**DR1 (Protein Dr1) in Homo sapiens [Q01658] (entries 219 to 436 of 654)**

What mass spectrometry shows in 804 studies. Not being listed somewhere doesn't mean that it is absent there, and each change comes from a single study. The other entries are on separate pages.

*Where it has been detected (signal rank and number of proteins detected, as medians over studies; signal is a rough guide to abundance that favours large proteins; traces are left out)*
- head and neck squamous cell carcinoma tumor: #2700 of 9200 (1 study)
- ALL-SIL cells: #1600 of 3300 (1 study)
- SKM-1 cells: #2200 of 6000 (1 study)
- differentiated neural progenitor cells: #2200 of 5900 (1 study)
- 22Rv1 cells: #2000 of 5100 (8 studies, middle half 1200 to 2700)
- OCI-AML3 cells: #1900 of 4300 (3 studies, 1200 to 2200)
- SK-N-SH cells (Homo sapiens with Japanese encephalitis virus): #1600 of 3200 (1 study)
- A375 cells: #2200 of 5800 (10 studies, middle half 1400 to 3100)
- SU.86.86 cells: #2500 of 7900 (1 study)
- iPSC-derived dopaminergic neurons: #2700 of 8800 (1 study)
- WaGa cells (Homo sapiens with Merkel cell polyomavirus): #1900 of 4200 (1 study)
- NCI-H1975 cells: #2600 of 7900 (1 study)
- blood outgrowth endothelial cells: #2600 of 8300 (1 study)
- MDA-MB-231 cells: #1900 of 4300 (28 studies, middle half 1400 to 2600)
- PeTa cells: #1800 of 3700 (1 study)
- Tig120 fibroblasts: #1700 of 3500 (1 study)
- skin fibroblasts: #1900 of 4400 (5 studies, 560 to 2300)
- BeWo b30 cells: #1800 of 4000 (1 study)
- KM12C cells: #2400 of 6800 (1 study)
- heart: #1600 of 3100 (2 studies, 1200 to 2100)
- circulating osteoprogenitor cells: #1600 of 2900 (1 study)
- RMG-1 cells: #1500 of 2500 (1 study)
- Hs 766T cells: #1500 of 2400 (2 studies, 1200 to 1700)
- HCA2 fibroblasts: #1300 of 2000 (1 study)
- pheochromocytoma cells: #1800 of 3600 (1 study)
- lung tumor: #2400 of 6600 (3 studies, 1700 to 3300)
- kidney: #1600 of 2900 (1 study)
- double-positive cells: #2300 of 5800 (1 study)
- IMR-90 cells: #2600 of 7500 (1 study)
- HEK293T cells (Homo sapiens with Severe acute respiratory syndrome coronavirus 2): #2200 of 5200 (1 study)
- epidermis of skin equivalent: #1800 of 3700 (1 study)
- H1975 cells: #1700 of 3000 (1 study)
- H460 cells: #1700 of 3000 (1 study)
- neural stem cell spheroids: #1600 of 2600 (1 study)
- DLD-1 cells: #2500 of 6600 (5 studies, 2200 to 3800)
- PNT1A cells: #2200 of 5300 (1 study)
- skull: #2200 of 5100 (1 study)
- SK-N-SH cells: #1800 of 3300 (1 study)
- Hs 578T cells: #2300 of 5800 (1 study)
- HSB-2 cells: #1800 of 3300 (1 study)
- GAMG cells: #2600 of 7000 (2 studies, 2300 to 2800)
- H9 embryonic stem cells: #2100 of 4600 (1 study)
- ML-2 cells: #2400 of 5800 (1 study)
- PL-21 cells: #2400 of 5700 (1 study)
- 143B cells: #2100 of 4500 (1 study)
- HCC1937 cells: #2000 of 4100 (1 study)
- KARPAS-45 cells: #1800 of 3400 (1 study)
- OMM2.5 cells: #1800 of 3400 (1 study)
- SK-N-SH cells (Homo sapiens with Severe acute respiratory syndrome coronavirus 2): #2100 of 4600 (1 study)
- stem cell-derived cerebral organoids: #2300 of 5600 (1 study)
- breast cell lines: #1500 of 2300 (1 study)
- hTERT RPE-1 cells: #2800 of 7800 (2 studies, 1200 to 4400)
- bone marrow mesenchymal stromal cells: #2200 of 4800 (2 studies, 1600 to 2700)
- midbrain organoids: #1600 of 2500 (1 study)
- C1R cells: #1500 of 2200 (1 study)
- medulloblastoma tumor: #2900 of 8300 (1 study)
- induced pluripotent stem cells: #2800 of 7700 (15 studies, middle half 1900 to 3100)
- pancreatic cancer cell lines: #1900 of 3500 (1 study)
- MKL-1 cells (Homo sapiens with Merkel cell polyomavirus): #2000 of 3900 (1 study)
- microglia: #2700 of 7200 (1 study)
- SW480 cells: #2600 of 6900 (7 studies, 1100 to 3500)
- MIA PaCa-2 cells: #2400 of 5600 (10 studies, middle half 1300 to 2900)
- Calu-3 cells: #2700 of 7400 (2 studies, 1200 to 4200)
- low-density neutrophils: #1800 of 3200 (1 study)
- lung: #3000 of 8800 (3 studies, 2900 to 4300)
- stratum corneum: #1900 of 3500 (1 study)
- dermal microvascular endothelial cells: #2600 of 6700 (2 studies, 1700 to 3600)
- synovial fibroblasts: #2100 of 4100 (2 studies, 1200 to 2900)
- JSQ-3 cells: #1800 of 3300 (1 study)
- bone marrow leukemic blasts: #1500 of 2200 (1 study)
- SIG-M5 cells: #2500 of 5800 (1 study)
- pluripotent stem cell-derived neurons: #2100 of 4100 (1 study)
- SK-HEP-1 cells: #2000 of 3600 (1 study)
- NB4 cells: #2300 of 4900 (2 studies, 2000 to 2600)
- ovarian tumor: #2800 of 7300 (3 studies, 1500 to 3900)
- MDA-MB-415 cells: #2100 of 4000 (1 study)
- pelvis: #2400 of 5400 (1 study)
- iPSC-derived neurons: #2700 of 6900 (5 studies, 880 to 3500)
- foreskin fibroblasts: #2800 of 7200 (1 study)
- SK-OV-3 cells: #1800 of 2900 (1 study)
- P12-ICHIKAWA cells: #1900 of 3300 (1 study)
- SeAx cells: #1900 of 3500 (1 study)
- BT40 cells: #2200 of 4600 (1 study)
- pancreatic cancer cells: #2800 of 7000 (2 studies, 2000 to 3600)
- HepG2 cells: #2800 of 7000 (16 studies, middle half 2400 to 3700)
- neuroblastoma cells: #2000 of 3800 (1 study)
- THP-1 cells (Homo sapiens with Semliki Forest virus): #2300 of 4900 (1 study)
- 293T cells: #2400 of 5400 (2 studies, 1700 to 3200)
- A549 cells (Homo sapiens with Influenza A virus): #3100 of 8600 (3 studies, 2100 to 4700)
- valve interstitial cells: #2900 of 7600 (1 study)
- triple-negative breast cancer cells: #1600 of 2300 (1 study)
- trophectoderm stem cells: #1800 of 3000 (1 study)
- jejunal enteroids: #2700 of 6700 (1 study)
- urinary bladder: #2200 of 4600 (1 study)
- BT-20 cells: #2600 of 6000 (2 studies, 1700 to 3500)
- dermal lymphatic endothelial cells: #2300 of 4600 (1 study)
- U-87 MG cells: #3000 of 7900 (2 studies, 2100 to 3900)
- OCI-AML2 cells: #2400 of 5200 (2 studies, 2000 to 2900)
- umbilical vein endothelial cells: #2600 of 5900 (3 studies, 2300 to 3000)
- MOLM-13 cells: #2900 of 7600 (2 studies, 2600 to 3300)
- HK-2 cells (Homo sapiens with Severe acute respiratory syndrome coronavirus 2): #2200 of 4300 (1 study)
- T-ALL cells: #2900 of 7500 (1 study)
- high-grade glioma: #2000 of 3500 (2 studies, 1400 to 2700)
- OVSAHO cells: #2400 of 5000 (1 study)
- pancreas: #2700 of 6300 (2 studies, 1500 to 3900)
- HUVEC: #2800 of 6500 (5 studies, 1300 to 4500)
- UM-UC-3 cells: #2500 of 5200 (1 study)
- embryoid bodies: #2900 of 7200 (1 study)
- SK-N-BE(2) cells: #2800 of 6600 (2 studies, 2600 to 3000)
- induced hepatocytes: #2600 of 5900 (1 study)
- Kasumi-1 cells: #2300 of 4500 (3 studies, 1200 to 2400)
- fibroblasts: #2400 of 4700 (3 studies, 1700 to 4500)
- alveolar type 2 epithelial cells: #1800 of 2600 (1 study)
- CCRF-CEM cells: #2100 of 3600 (1 study)
- NCI-H1650 cells: #2000 of 3300 (1 study)
- NCI-H838 cells: #2000 of 3100 (1 study)
- ES-2 cells: #2400 of 4800 (1 study)
- gingival fibroblasts (Homo sapiens with Human alphaherpesvirus 1): #2500 of 5200 (1 study)
- Patu-T cells: #1800 of 2800 (1 study)
- T47D cells: #1900 of 2800 (2 studies, 1700 to 2100)
- SW1463 cells: #3300 of 8600 (1 study)
- glioblastoma cells: #2900 of 6800 (4 studies, 1200 to 5900)
- cultured cancer cells: #3200 of 8300 (1 study)
- giant cell tumor of bone cells: #3000 of 7000 (1 study)
- 1BR3-hTERT cells: #3000 of 7400 (1 study)
- RH36 cells: #2300 of 4300 (1 study)
- RPTEC/TERT1 cells: #2200 of 4000 (1 study)
- NCI-H2030 cells: #2700 of 5600 (2 studies, 2400 to 2900)
- MCF-7 cells: #2900 of 6400 (14 studies, middle half 2600 to 3600)
- Ewing sarcoma xenograft tumors (Homo sapiens with Mus musculus): #2700 of 5600 (1 study)
- KMS-34 cells: #2400 of 4700 (1 study)
- breast: #2900 of 6600 (2 studies, 2200 to 3600)
- MOLT-16 cells: #2100 of 3400 (1 study)
- A549 cells (Homo sapiens with Influenza B virus): #2600 of 5300 (1 study)
- OECM-1 cells: #3000 of 6700 (1 study)
- CD4+CCR6+ T cells: #2600 of 5000 (1 study)
- colon goblet cells: #3000 of 6800 (1 study)
- BT-549 cells: #3100 of 7500 (1 study)
- 293T cells (Homo sapiens with Severe acute respiratory syndrome coronavirus 2): #3200 of 7600 (1 study)
- JeKo-1 cells: #2700 of 5500 (1 study)
- AML blasts: #2800 of 5800 (2 studies, 1700 to 3900)
- HFF-1 cells: #2700 of 5400 (3 studies, 1400 to 3100)
- WM239A cells: #3100 of 7200 (1 study)
- NCI-H23 cells: #2700 of 5400 (2 studies, 930 to 4500)
- osteosarcoma cells: #3100 of 7100 (1 study)
- OE19 cells: #2100 of 3200 (1 study)
- iPSC-derived neuronal cells: #3200 of 7600 (1 study)
- TT cells: #3300 of 8100 (1 study)
- U937 cells: #2800 of 5800 (5 studies, 1200 to 2900)
- H4 neuroglioma cells: #2200 of 3500 (1 study)
- SK-N-BE(2) cells (Homo sapiens with Human alphaherpesvirus 3): #2800 of 5600 (1 study)
- AML cells: #2900 of 6000 (3 studies, 2100 to 4600)
- HFFF-TERT fibroblasts (Homo sapiens with human cytomegalovirus): #2800 of 5800 (1 study)
- U1 cells (Homo sapiens with Human immunodeficiency virus 1): #3000 of 6400 (1 study)
- JJN-3 cells: #3500 of 8400 (1 study)
- SK-MEL-28 cells: #3900 of 11000 (1 study)
- skin: #2400 of 4100 (2 studies, 2000 to 2900)
- myotubes: #2600 of 4800 (1 study)
- jejunal mucosa: #3000 of 6400 (1 study)
- Purkinje cells: #2200 of 3400 (1 study)
- AC16 cells (Homo sapiens with Severe acute respiratory syndrome coronavirus 2): #2500 of 4400 (1 study)
- pancreatic duct-like organoids: #2700 of 5200 (2 studies, 2500 to 3000)
- luminal progenitor cells: #2900 of 5800 (1 study)
- HPNE cells: #2700 of 4900 (1 study)
- 2102Ep cells: #2200 of 3200 (1 study)
- MM6 cells: #3000 of 5900 (1 study)
- induced neurons: #3200 of 6700 (4 studies, 1900 to 3600)
- intermediate monocytes: #2500 of 4100 (1 study)
- pancreatic tumor: #3500 of 8200 (2 studies, 3100 to 4000)
- HBEC3-KT cells: #2700 of 4600 (1 study)
- mesenchymal stem cells: #3200 of 6900 (2 studies, 3100 to 3400)
- KCNR cells: #3700 of 8700 (1 study)
- frontal cortex: #2800 of 5100 (2 studies, 2200 to 3500)
- MAST109 cells: #3700 of 8700 (1 study)
- mesangial cells: #3300 of 6800 (1 study)
- keratinocytes: #2600 of 4200 (1 study)
- PEER cells: #2300 of 3400 (1 study)
- CD34+ hematopoietic stem/progenitor cells: #3300 of 7000 (1 study)
- induced regulatory T cells: #2400 of 3500 (1 study)
- SCC61 cells: #2300 of 3300 (1 study)
- DKFZ-BT40 cells: #3000 of 5600 (1 study)
- N/TERT keratinocytes: #2800 of 4700 (1 study)
- synovial membrane: #3400 of 7000 (1 study)
- JHOC-5 cells: #2900 of 5100 (1 study)
- HPAF-II cells: #2800 of 4900 (1 study)
- colorectal adenoma: #2900 of 5200 (2 studies, 2400 to 3400)
- DKFZ-BT66 cells: #3100 of 5700 (1 study)
- A549-hACE2 cells (Homo sapiens with Severe acute respiratory syndrome coronavirus 2): #3300 of 6700 (1 study)
- transplanted colon organoids: #2800 of 4700 (1 study)
- intestinal epithelial cell monolayers: #3000 of 5500 (1 study)
- A549-hACE2 cells: #3300 of 6700 (1 study)
- SNU-C5 cells: #3700 of 8000 (1 study)
- embryonic stem cells: #3700 of 8100 (4 studies, 1400 to 5500)
- MOLT-4 cells: #3100 of 5600 (2 studies, 3000 to 3200)
- SKOV3-IP1 cells: #3300 of 6300 (1 study)
- 2-cell embryo: #3200 of 6100 (1 study)
- SNU-C5 cells (Homo sapiens with Escherichia coli): #3900 of 9100 (1 study)
- H4 cells: #3000 of 5100 (1 study)
- EA.hy926 cells: #3700 of 7900 (2 studies, 1600 to 5700)
- Huh7 cells: #3600 of 7500 (8 studies, middle half 2400 to 4100)
- KURAMOCHI cells: #3000 of 5100 (1 study)
- iPSC-derived retinal pigment epithelium: #3600 of 7600 (1 study)
- A549 cells: #3600 of 7300 (13 studies, middle half 2700 to 4200)
- THP-1 macrophages (Homo sapiens with Vaccinia virus): #3500 of 7200 (1 study)
- fibroblasts (Homo sapiens with human cytomegalovirus): #3400 of 6600 (1 study)
- iPSC-derived macrophages: #4000 of 9100 (1 study)
- brain organoids (Homo sapiens with Oropouche virus): #3000 of 5200 (1 study)
- iPSC-derived myoblasts: #3200 of 5700 (1 study)
- skin-derived mast cells: #2700 of 4100 (1 study)
- NALM-6 cells: #3800 of 8100 (1 study)
- A549 cells (Homo sapiens with Simian adenovirus Y25 with Severe acute respiratory syndrome coronavirus 2): #3400 of 6400 (1 study)
- SW1990 cells: #3600 of 7000 (1 study)
- Mast97 cells: #4000 of 8700 (1 study)
- A549-ACE2 cells: #3200 of 5700 (2 studies, 2200 to 4200)
- ERα-CALUX cells: #2900 of 4700 (1 study)
- iPSC-derived astrocytes (Homo sapiens with JC polyomavirus): #3700 of 7600 (1 study)
- MDA-MB-468 cells: #3100 of 5400 (4 studies, 1900 to 4100)
- GP2d cells: #3500 of 6700 (1 study)